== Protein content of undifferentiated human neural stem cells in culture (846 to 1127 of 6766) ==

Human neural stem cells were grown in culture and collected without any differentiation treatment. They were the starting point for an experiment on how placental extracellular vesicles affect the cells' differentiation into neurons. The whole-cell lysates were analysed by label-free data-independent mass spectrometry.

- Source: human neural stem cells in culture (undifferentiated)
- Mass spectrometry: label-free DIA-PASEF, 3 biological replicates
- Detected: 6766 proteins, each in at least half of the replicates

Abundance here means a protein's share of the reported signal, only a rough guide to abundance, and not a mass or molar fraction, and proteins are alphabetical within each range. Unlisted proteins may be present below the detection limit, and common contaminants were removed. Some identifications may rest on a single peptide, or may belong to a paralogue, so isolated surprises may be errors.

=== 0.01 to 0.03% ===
Gene name	Name
ABCF1	ATP-binding cassette sub-family F member 1
ABHD10	Palmitoyl-protein thioesterase ABHD10, mitochondrial
ACAA2	3-ketoacyl-CoA thiolase, mitochondrial
ACSL3	Fatty acid CoA ligase Acsl3
ACTR10	Actin-related protein 10
ADAR	Double-stranded RNA-specific adenosine deaminase
ADD1	Alpha-adducin
AHCYL1	S-adenosylhomocysteine hydrolase-like protein 1
AHNAK	Neuroblast differentiation-associated protein AHNAK
AIFM1	Apoptosis-inducing factor 1, mitochondrial
AIMP1	Aminoacyl tRNA synthase complex-interacting multifunctional protein 1
AK1	Adenylate kinase isoenzyme 1
AKR1A1	Aldo-keto reductase family 1 member A1
ALDH2	Aldehyde dehydrogenase, mitochondrial
ALDH9A1	4-trimethylaminobutyraldehyde dehydrogenase
AP1B1	AP-1 complex subunit beta-1
AP2M1	AP-2 complex subunit mu
APOO	MICOS complex subunit MIC26
APRT	Adenine phosphoribosyltransferase
ARL6IP5	PRA1 family protein 3
ATAD3A	ATPase family AAA domain-containing protein 3A
ATP5MF	ATP synthase F(0) complex subunit f, mitochondrial
ATP6V1A	V-type proton ATPase catalytic subunit A
ATP6V1B2	V-type proton ATPase subunit B, brain isoform
ATXN10	Ataxin-10
BAG6	Large proline-rich protein BAG6
BAX	Apoptosis regulator BAX
BAZ1B	Tyrosine-protein kinase BAZ1B
BCLAF1	Bcl-2-associated transcription factor 1
BLMH	Bleomycin hydrolase
BOLA2	BolA-like protein 2
BTF3L4	Transcription factor BTF3 homolog 4
CAD	Multifunctional protein CAD
CAPN2	Calpain-2 catalytic subunit
CARS1	Cysteine--tRNA ligase, cytoplasmic
CCDC47	PAT complex subunit CCDC47
CDK6	Cyclin-dependent kinase 6
CENPH	Centromere protein H
CFL2	Cofilin-2
CHCHD3	MICOS complex subunit MIC19
CIAPIN1	Anamorsin
CISD2	CDGSH iron-sulfur domain-containing protein 2
CLNS1A	Methylosome subunit pICln
CLTA	Clathrin light chain A
COPG1	Coatomer subunit gamma-1
COX6B1	Cytochrome c oxidase subunit 6B1
COX7C	Cytochrome c oxidase subunit 7C, mitochondrial
CPD	Carboxypeptidase D
CPNE1	Copine-1
CPSF7	Cleavage and polyadenylation specificity factor subunit 7
CRKL	Crk-like protein
CTSB	Cathepsin B
CXADR	Coxsackievirus and adenovirus receptor
CYRIB	CYFIP-related Rac1 interactor B
DCLK1	Serine/threonine-protein kinase DCLK1
DCPS	m7GpppX diphosphatase
DCTN2	Dynactin subunit 2
DCX	Neuronal migration protein doublecortin
DDAH1	N(G),N(G)-dimethylarginine dimethylaminohydrolase 1
DDX18	ATP-dependent RNA helicase DDX18
DDX23	Probable ATP-dependent RNA helicase DDX23
DDX42	ATP-dependent RNA helicase DDX42
DDX46	Probable ATP-dependent RNA helicase DDX46
DHCR7	7-dehydrocholesterol reductase
DLD	Dihydrolipoyl dehydrogenase, mitochondrial
DNAJC8	DnaJ homolog subfamily C member 8
DNM1L	Dynamin-1-like protein
DRAP1	Dr1-associated corepressor
DUT	Deoxyuridine 5'-triphosphate nucleotidohydrolase, mitochondrial
DYNC1I2	Cytoplasmic dynein 1 intermediate chain 2
DYNC1LI1	Cytoplasmic dynein 1 light intermediate chain 1
DYNC1LI2	Cytoplasmic dynein 1 light intermediate chain 2
DYNLL1	Dynein light chain 1, cytoplasmic
EBP	3-beta-hydroxysteroid-Delta(8),Delta(7)-isomerase
ECHS1	Enoyl-CoA hydratase, mitochondrial
EDF1	Endothelial differentiation-related factor 1
EEF1E1	Eukaryotic translation elongation factor 1 epsilon-1
EIF2S3	Eukaryotic translation initiation factor 2 subunit 3
EIF3D	Eukaryotic translation initiation factor 3 subunit D
EIF3E	Eukaryotic translation initiation factor 3 subunit E
EIF3I	Eukaryotic translation initiation factor 3 subunit I
EIF3J	Eukaryotic translation initiation factor 3 subunit J
EIF3L	Eukaryotic translation initiation factor 3 subunit L
EIF4B	Eukaryotic translation initiation factor 4B
ELAVL2	ELAV-like protein 2
EMD	Emerin
EML4	Echinoderm microtubule-associated protein-like 4
ENSA	Alpha-endosulfine
ERH	Enhancer of rudimentary homolog
ESYT1	Extended synaptotagmin-1
ETF1	Eukaryotic peptide chain release factor subunit 1
FADS1	Acyl-CoA (8-3)-desaturase
FAF2	FAS-associated factor 2
FAU	Ubiquitin-like FUBI-ribosomal protein eS30 fusion protein
FIP1L1	Pre-mRNA 3'-end-processing factor FIP1
FKBP4	Peptidyl-prolyl cis-trans isomerase FKBP4
FLNC	Filamin-C
FUBP3	Far upstream element-binding protein 3
GABARAPL2	Gamma-aminobutyric acid receptor-associated protein-like 2
GCSH	Glycine cleavage system H protein, mitochondrial
GET3	ATPase GET3
GLG1	Golgi apparatus protein 1
GLOD4	Glyoxalase domain-containing protein 4
GORASP2	Golgi reassembly-stacking protein 2
GPS1	COP9 signalosome complex subunit 1
HCFC1	Host cell factor 1
HEATR1	HEAT repeat-containing protein 1
HMGN1	Non-histone chromosomal protein HMG-14
HNRNPUL1	Heterogeneous nuclear ribonucleoprotein U-like protein 1
HRAS	GTPase HRas
HSBP1	Heat shock factor-binding protein 1
HSD17B12	Very-long-chain 3-oxoacyl-CoA reductase
HSD17B4	Peroxisomal multifunctional enzyme type 2
HTATSF1	17S U2 SnRNP complex component HTATSF1
IDE	Insulin-degrading enzyme
IER3IP1	Immediate early response 3-interacting protein 1
IGF2BP2	Insulin-like growth factor 2 mRNA-binding protein 2
INA	Alpha-internexin
IPO9	Importin-9
IQGAP1	Ras GTPase-activating-like protein IQGAP1
IRGQ	Immunity-related GTPase family Q protein
IWS1	Protein IWS1 homolog
KRAS	GTPase KRas
KTN1	Kinectin
LAMTOR1	Ragulator complex protein LAMTOR1
LAP3	Cytosol aminopeptidase
LIMA1	LIM domain and actin-binding protein 1
LIMS1	LIM and senescent cell antigen-like-containing domain protein 1
LMAN1	Protein ERGIC-53
LMAN2L	VIP36-like protein
LRRC47	Leucine-rich repeat-containing protein 47
LSM14A	Protein LSM14 homolog A
LSM6	U6 snRNA-associated Sm-like protein LSm6
LTA4H	Leukotriene A-4 hydrolase
MAGED2	Melanoma-associated antigen D2
MARS1	Methionine--tRNA ligase, cytoplasmic
MCTS1	Malignant T-cell-amplified sequence 1
MGST1	Microsomal glutathione S-transferase 1
MMAB	Corrinoid adenosyltransferase MMAB
MOB4	MOB-like protein phocein
MOGS	Mannosyl-oligosaccharide glucosidase
MOXD1	DBH-like monooxygenase protein 1
MPDU1	Mannose-P-dolichol utilization defect 1 protein
MSH6	DNA mismatch repair protein Msh6
MTA1	Metastasis-associated protein MTA1
MTCH2	Mitochondrial carrier homolog 2
MTHFD1L	Monofunctional C1-tetrahydrofolate synthase, mitochondrial
MTPN	Myotrophin
MVD	Diphosphomevalonate decarboxylase
NAA15	N-alpha-acetyltransferase 15, NatA auxiliary subunit
NAPA	Alpha-soluble NSF attachment protein
NAT10	RNA cytidine acetyltransferase
NCBP1	Nuclear cap-binding protein subunit 1
NCOA5	Nuclear receptor coactivator 5
NDUFA13	NADH dehydrogenase [ubiquinone] 1 alpha subcomplex subunit 13
NDUFB10	NADH dehydrogenase [ubiquinone] 1 beta subcomplex subunit 10
NDUFB4	NADH dehydrogenase [ubiquinone] 1 beta subcomplex subunit 4
NDUFS2	NADH dehydrogenase [ubiquinone] iron-sulfur protein 2, mitochondrial
NOP2	28S rRNA (cytosine(4447)-C(5))-methyltransferase
NOVA1	RNA-binding protein Nova-1
NSF	Vesicle-fusing ATPase
NSFL1C	NSFL1 cofactor p47
NUP214	Nuclear pore complex protein Nup214
NXN	Nucleoredoxin
OSTC	Oligosaccharyltransferase complex subunit OSTC
PABPN1/BCL2L2	Polyadenylate-binding protein 2
PACSIN2	Protein kinase C and casein kinase substrate in neurons protein 2
PAK2	Serine/threonine-protein kinase PAK 2
PALLD	Palladin
PAPSS1	Bifunctional 3'-phosphoadenosine 5'-phosphosulfate synthase 1
PBK	Lymphokine-activated killer T-cell-originated protein kinase
PCBP4	Poly(rC)-binding protein 4
PCYOX1	Prenylcysteine oxidase 1
PDCD5	Programmed cell death protein 5
PDLIM5	PDZ and LIM domain protein 5
PDLIM7	PDZ and LIM domain protein 7
PFDN6	Prefoldin subunit 6
PFKL	ATP-dependent 6-phosphofructokinase, liver type
PFKM	ATP-dependent 6-phosphofructokinase, muscle type
PFKP	ATP-dependent 6-phosphofructokinase, platelet type
PITPNB	Phosphatidylinositol transfer protein beta isoform
PLEC	Plectin
PLIN3	Perilipin-3
POLDIP3	Polymerase delta-interacting protein 3
POU3F2	POU domain, class 3, transcription factor 2
PPA2	Inorganic pyrophosphatase 2, mitochondrial
PPAT	Amidophosphoribosyltransferase
PPME1	Protein phosphatase methylesterase 1
PPP1CA	Serine/threonine-protein phosphatase PP1-alpha catalytic subunit
PPP2R5E	Serine/threonine-protein phosphatase 2A 56 kDa regulatory subunit epsilon isoform
PRPF6	Pre-mRNA-processing factor 6
PRXL2A	Peroxiredoxin-like 2A
PSMB5	Proteasome subunit beta type-5
PSMD4	26S proteasome non-ATPase regulatory subunit 4
PSMD6	26S proteasome non-ATPase regulatory subunit 6
PSMD7	26S proteasome non-ATPase regulatory subunit 7
PSMD9	26S proteasome non-ATPase regulatory subunit 9
PSMF1	Proteasome inhibitor PI31 subunit
PTK7	Inactive tyrosine-protein kinase 7
PTPA	Serine/threonine-protein phosphatase 2A activator
PYGB	Glycogen phosphorylase, brain form
QARS1	Glutamine--tRNA ligase
RAB21	Ras-related protein Rab-21
RAB35	Ras-related protein Rab-35
RALA	Ras-related protein Ral-A
RANGAP1	Ran GTPase-activating protein 1
RAP1A	Ras-related protein Rap-1A
RBM12	RNA-binding protein 12
RBM25	RNA-binding protein 25
RDX	Radixin
RECQL	ATP-dependent DNA helicase Q1
REEP5	Receptor expression-enhancing protein 5
RPA1	Replication protein A 70 kDa DNA-binding subunit
RPA2	Replication protein A 32 kDa subunit
RPA3	Replication protein A 14 kDa subunit
RPL15	Large ribosomal subunit protein eL15
RPL18A	Large ribosomal subunit protein eL20
RPL32	Large ribosomal subunit protein eL32
RPL34	Large ribosomal subunit protein eL34
RPL36AL	Ribosomal protein eL42-like
RPS23	Small ribosomal subunit protein uS12
RRM1	Ribonucleoside-diphosphate reductase large subunit
SAFB2	Scaffold attachment factor B2
SART1	U4/U6.U5 tri-snRNP-associated protein 1
SBDS	Ribosome maturation protein SBDS
SCCPDH	Saccharopine dehydrogenase-like oxidoreductase
SEC23A	Protein transport protein Sec23A
SGTA	Small glutamine-rich tetratricopeptide repeat-containing protein alpha
SH3GL1	Endophilin-A2
SKP1	S-phase kinase-associated protein 1
SLC25A6	ADP/ATP translocase 3
SLC3A2	Amino acid transporter heavy chain SLC3A2
SMARCC1	SWI/SNF complex subunit SMARCC1
SMC1A	Structural maintenance of chromosomes protein 1A
SMC3	Structural maintenance of chromosomes protein 3
SMC4	Structural maintenance of chromosomes protein 4
SNRNP40	U5 small nuclear ribonucleoprotein 40 kDa protein
SNRPA	U1 small nuclear ribonucleoprotein A
SNX1	Sorting nexin-1
SON	Protein SON
SORBS2	Sorbin and SH3 domain-containing protein 2
SPCS1	Signal peptidase complex subunit 1
SPCS2	Signal peptidase complex subunit 2
SQLE	Squalene monooxygenase
SRP14	Signal recognition particle 14 kDa protein
SRRT	Serrate RNA effector molecule homolog
SRSF10	Serine/arginine-rich splicing factor 10
SRSF11	Serine/arginine-rich splicing factor 11
SSR4	Translocon-associated protein subunit delta
STRBP	Spermatid perinuclear RNA-binding protein
SUCLG1	Succinate--CoA ligase [ADP/GDP-forming] subunit alpha, mitochondrial
SUGT1	Protein SGT1 homolog
SUMO1	Small ubiquitin-related modifier 1
TBCB	Tubulin-folding cofactor B
TCEA1	Transcription elongation factor A protein 1
TCERG1	Transcription elongation regulator 1
TCOF1	Treacle protein
TIMM50	Mitochondrial import inner membrane translocase subunit TIM50
TLN1	Talin-1
TM9SF3	Transmembrane 9 superfamily member 3
TMEM167A	Protein kish-A
TNPO1	Transportin-1
TOMM5	Mitochondrial import receptor subunit TOM5 homolog
TOP2A	DNA topoisomerase 2-alpha
TPT1	Translationally-controlled tumor protein
TRMT112	Multifunctional methyltransferase subunit TRM112-like protein
TSN	Translin
TXNL1	Thioredoxin-like protein 1
UBE2D4	Ubiquitin-conjugating enzyme E2 D4
UBE2E1	Ubiquitin-conjugating enzyme E2 E1
UBE2V1	Ubiquitin-conjugating enzyme E2 variant 1
UBTF	Nucleolar transcription factor 1
UBXN1	UBX domain-containing protein 1
UFM1	Ubiquitin-fold modifier 1
UGDH	UDP-glucose 6-dehydrogenase
UQCRC2	Cytochrome b-c1 complex subunit 2, mitochondrial
USP11	Ubiquitin carboxyl-terminal hydrolase 11
VARS1	Valine--tRNA ligase
VPS29	Vacuolar protein sorting-associated protein 29
WLS	Protein wntless homolog
XPO1	Exportin-1
YARS1	Tyrosine--tRNA ligase, cytoplasmic